Title: A8KA83 Epididymis secretory sperm binding protein in Homo sapiens

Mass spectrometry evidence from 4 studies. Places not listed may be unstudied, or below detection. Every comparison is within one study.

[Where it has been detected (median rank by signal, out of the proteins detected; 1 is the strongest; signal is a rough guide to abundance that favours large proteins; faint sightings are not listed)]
- vagina (microbial community with Homo sapiens): rank 280 of 520 (1 study)
- breast: rank 1200 of 7300 (1 study)
- gingival fibroblasts (Homo sapiens with Human alphaherpesvirus 1): rank 1300 of 5200 (1 study)

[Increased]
- day 12 of hepatogenic differentiation vs day 0 undifferentiated, in human induced pluripotent stem cells undergoing hepatogenic differentiation: 1.9x (n=4)
- day 12 of HC3X differentiation vs day 0 undifferentiated, in human induced pluripotent stem cells undergoing hepatogenic differentiation: 2.3x (n=4)
- day 20 of HC3X differentiation vs day 0 undifferentiated, in human induced pluripotent stem cells undergoing hepatogenic differentiation: 1.8x (n=4)